Mus musculus Protein ecdysoneless homolog (Ecd)

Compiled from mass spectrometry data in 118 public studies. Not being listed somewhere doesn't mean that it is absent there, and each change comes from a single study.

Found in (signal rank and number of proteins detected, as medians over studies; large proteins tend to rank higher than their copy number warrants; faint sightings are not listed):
activated CD4+ T cells	#1500 of 4600 (2 studies, 1300 to 1700)
activated B cells	#2600 of 7800 (2 studies, 2500 to 2600)
Hepa 1-6 cells	#2300 of 6100 (2 studies, 1800 to 2800)
immortalized bone marrow-derived macrophages	#2200 of 5100 (1 study)
CGR8 cells	#2500 of 6000 (1 study)
iKras PDAC cells	#2400 of 5100 (1 study)
MIN6 cells	#3100 of 8300 (1 study)
MutuDC cells	#2800 of 6400 (1 study)
anterior presomitic mesoderm	#3100 of 7500 (1 study)
B cells	#3100 of 7200 (2 studies, 1800 to 4400)
somites	#3200 of 7500 (1 study)
pre-B cells	#2100 of 3100 (1 study)
blood progenitor cells	#3500 of 8300 (1 study)
posterior presomitic mesoderm	#3300 of 7400 (1 study)
ML-1 cells	#3300 of 7000 (1 study)
embryonic stem cells	#3000 of 5500 (16 studies, middle half 2600 to 3300)
preCFU-E bone marrow progenitors	#2700 of 4400 (1 study)
gastruloids	#2900 of 5000 (1 study)
CD8+ T cells	#3500 of 6900 (9 studies, middle half 3500 to 3900)
E0771 cells	#3300 of 6000 (1 study)
full-grown oocytes	#2800 of 4200 (1 study)
Th2 cells	#3700 of 7200 (2 studies, 3500 to 3800)
Pfa1 cells	#2800 of 4100 (1 study)
visceral adipose tissue	#4100 of 8700 (1 study)
head	#3400 of 5800 (1 study)
embryonic fibroblasts	#3600 of 6500 (11 studies, middle half 2300 to 4300)
CD4+ T cells	#3800 of 7200 (4 studies, 2800 to 5000)
NIH-3T3 cells	#3700 of 6800 (2 studies, 3100 to 4300)
pluripotent stem cells	#3800 of 7000 (1 study)
podocytes	#3900 of 7400 (1 study)
spinal cord neural stem cells	#3400 of 5400 (1 study)
mini-oocytes	#3600 of 6000 (1 study)
T cells	#4000 of 7400 (1 study)
subcutaneous adipose tissue	#4400 of 8700 (1 study)
Hoxb8-derived macrophages	#3400 of 5100 (2 studies, 2900 to 3900)
BV-2 cells	#3700 of 6200 (3 studies, 2600 to 5500)
primary neurons	#4600 of 9200 (1 study)
Ba/F3 cells	#3700 of 5700 (1 study)
IMG microglial cells	#4300 of 7700 (2 studies, 3500 to 5100)
immortalized macrophages	#3400 of 4900 (1 study)
bone marrow-derived macrophages	#4100 of 7000 (2 studies, 3500 to 4700)
B16-F10 cells	#4200 of 7400 (1 study)
MH22a cells	#4000 of 6300 (1 study)
cytotoxic T cells	#4200 of 6600 (3 studies, 3500 to 4200)
embryo head	#4600 of 7400 (1 study)
brown adipose tissue	#4700 of 7900 (1 study)
retina	#4600 of 7300 (1 study)
round spermatids	#4600 of 7000 (1 study)
liver	#5000 of 7900 (5 studies, 3800 to 5800)
spermatocytes	#4700 of 7000 (1 study)
thymus	#5000 of 8000 (1 study)
spermatogonia	#4900 of 7300 (1 study)
kidney	#5900 of 11000 (1 study)
lymph node T cells	#4800 of 7000 (1 study)
glomeruli	#5700 of 9700 (1 study)
hippocampal neurons	#5300 of 8000 (1 study)
cortical neurons	#5500 of 8600 (1 study)
pancreatic islets	#5500 of 8500 (2 studies)
striatum	#5600 of 8800 (1 study)
brain	#6300 of 9700 (2 studies, 5700 to 6900)
lung	#6800 of 9700 (1 study)

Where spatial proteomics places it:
cytoplasm	liver

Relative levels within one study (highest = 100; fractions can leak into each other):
fractions of neural stem cells: cytosol 100, whole 96, nucleus 34

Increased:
primary B cells from mouse lymph nodes, activated in culture; LPS + IL-4 stimulation vs naive: 3.6× (n=3)
primary B cells from mouse lymph nodes; activated vs naive: 4.6× (n=3)
CD19+ B cells sorted from lymph nodes of adult C57BL/6 mice; LPS and IL-4 (24 h) vs naive: 2.5× (n=3)
B cells purified from lymph nodes of adult C57BL/6 mice; anti-CD40 (40 h) vs naive: 1.5× (n=3)
B cells purified from lymph nodes of adult C57BL/6 mice; anti-IgM (40 h) vs naive: 2.2× (n=3)
B cells purified from lymph nodes of adult C57BL/6 mice; anti-IgM + anti-CD40 (40 h) vs naive: 2.6× (n=3)
B cells purified from lymph nodes of adult C57BL/6 mice; anti-IgM + anti-CD40 + IL-4 (40 h) vs naive: 2.2× (n=3)
B cells purified from lymph nodes of adult C57BL/6 mice; anti-IgM + IL-4 (40 h) vs naive: 2.1× (n=3)
primary CD4+ T cells from mice transduced with an empty vector; CD3/CD28 activation for 24 h vs non-stimulated, empty vector: 2.1× (n=4)
primary CD4+ T cells from mice transduced with an empty vector; CD3/CD28 activation for 48 h vs non-stimulated, empty vector: 2.4× (n=4)
CD8+ T cells from wild-type mice; CD3/CD28 stimulation for 48 h vs not stimulated, Foxk1 knockout: 3.8× (n=4)
decellularized extracellular matrix of colon from mice; DSS colitis day 10 vs healthy: 2.2× (n=5)
decellularized extracellular matrix of colon from mice; DSS colitis day 38 vs healthy: 4.1× (n=5)
decellularized extracellular matrix of colon from mice; DSS colitis day 80 vs healthy: 2.5× (n=5)
mouse E14Tg2a embryonic stem cells; serum/LIF steady state vs 2iL ground state: 2× (n=3)
mouse E14Tg2a embryonic stem cells; epiblast-like stem cells (72 h) vs 2iL ground state: 1.5× (n=3)
mouse E14Tg2a embryonic stem cells; 2iL to serum/LIF for 1 day vs 2iL: 2.2× (n=3)
mouse E14Tg2a embryonic stem cells; 2iL to serum/LIF for 3 days vs 2iL: 1.8× (n=3)
mouse embryonic stem cell-derived gastruloids; 48 h vs 0 h: 1.6× (n=3)
mouse kidney medullary (KM) cells; ethanol vs untreated, in Bbs4 knockout cells: quantified only in Bbs4 KO EtOH (n=3)
neural stem cells differentiated in culture from mouse E14 embryonic stem cells; Mettl9 knockout vs wild type: quantified only in Mettl9 KO (n=3)
oocytes isolated from mouse ovaries; postnatal day 5 vs day 2: 1.8× (n=6)
tibialis anterior skeletal muscle of adult mice; p300/CBP double knockout (day 5) vs wild type: 1.8× (n=3)
sorted male germ cells from mouse testis; early pachytene vs zygotene spermatocytes: 1.6× (n=3)

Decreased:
primary B cells from mouse lymph nodes, activated in culture; rapamycin vs no rapamycin, both with anti-IgM + anti-CD40 + IL-4: 1.5× (n=3)
splenic CD23+ B cells from mice, purified and stimulated in vitro; TLR9 ligand added vs none, in wild-type B cells stimulated with anti-IgM and anti-CD40: 1.3× (n=4)
splenic CD23+ B cells from mice, purified and stimulated in vitro; TLR9 ligand added vs none, in Rock1 knockout B cells stimulated with anti-IgM and anti-CD40: 1.3× (n=4)
mouse Ba/F3 pro-B cells expressing JAK2 V617F; Ybx1 shRNA knockdown vs non-targeting shRNA: 1.5× (n=4)
in vitro activated cytotoxic T lymphocytes from mouse, maintained in IL-2; cycloheximide vs none, during 4.5 h anti-CD3 restimulation, Usp30 knockout: 1.6× (n=4)
mouse embryonic fibroblasts with wild-type eIF2α (S/S); 200 nM halofuginone (5 h) vs untreated, in eIF2α S/S cells: 1.3× (n=2)
mouse EPP2 pancreatic cancer cells with doxycycline-induced Cas9; 50 nM rapamycin (40 h) vs DMSO in Ctu1 knockout cells: 1.5× (n=5)
J774.2 mouse macrophage cells; Mycobacterium tuberculosis infection (MOI 5, 24 h) vs uninfected: 1.6× (n=3)
cultured primary mouse mast cells; IgE, IL-4 and IL-33 vs untreated: 1.7× (n=4)
primary hepatocytes isolated from liver of adult male C57BL/6NTac mice and 2D-cultured vs liver of adult male C57BL/6NTac mice; 24 h 2D culture of primary hepatocytes vs whole liver: 2.5× (n=8)
sorted blood reticulocytes of mice; Ube2h conditional knockout (Vav1-Cre) vs wild type: 1.8× (n=3)
sorted blood reticulocytes of mice; Maea conditional knockout (Vav1-Cre) vs wild type: 2× (n=2)
sorted male germ cells from mouse testis; zygotene vs leptotene spermatocytes: 2× (n=3)

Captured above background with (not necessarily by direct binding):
anti-FLAG pull-downs from Eif4a2-knockout mouse embryonic stem cells; FLAG-Eif4a2 PTC pull-down vs empty FLAG vector: quantified only in Eif4a2 PTC (n=3)
biotinylated proteins captured from hippocampal CA1 pyramidal neurons of mice; Homer1 intrabody-TurboID vs control TurboID: 3.5× (n=4)
streptavidin pull-downs of biotinylated proteins from mouse im-PSC-C2 pancreatic fibroblasts; BirA*-GIT1 proximity labelling vs BirA* alone: quantified only in GIT1 bait (n=3)

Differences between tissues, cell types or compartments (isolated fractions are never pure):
mouse neural stem cells; nucleus vs whole cell input: 2.8× lower (n=4)
mouse neural stem cells; nucleus vs cytosol: 3× lower (n=4)
Mus musculus; preCFU-E vs preMegE, both wild type: 2.7× higher (n=3)

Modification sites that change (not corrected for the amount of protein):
S436 phosphorylation (Q9CS74): isolated pancreatic islets of mice; norepinephrine (30 min) vs untreated: 1.6× lower (n=3)
S640 phosphorylation (Q9CS74): mouse Ba/F3 pro-B cells expressing JAK2; JAK2 V617F vs wild-type JAK2, both untreated: quantified only in V617F untreated (n=4)